# Hydroxyisovalerylcarnitine

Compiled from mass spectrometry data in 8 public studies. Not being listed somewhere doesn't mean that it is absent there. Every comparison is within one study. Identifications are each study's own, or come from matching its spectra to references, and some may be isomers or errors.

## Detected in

bone marrow-derived macrophages (Mus musculus) [2 studies]
scalp (Homo sapiens) [1 study]
liver (Homo sapiens) [1 study]
lung (Mus musculus) [1 study]
blood (Mus musculus) [1 study]
red blood cells (Mus musculus) [1 study]
blood plasma (Mus musculus) [1 study]
liver (Mus musculus) [1 study]
spleen (Mus musculus) [1 study]
bone marrow-derived macrophages (Mus musculus with Escherichia coli) [1 study]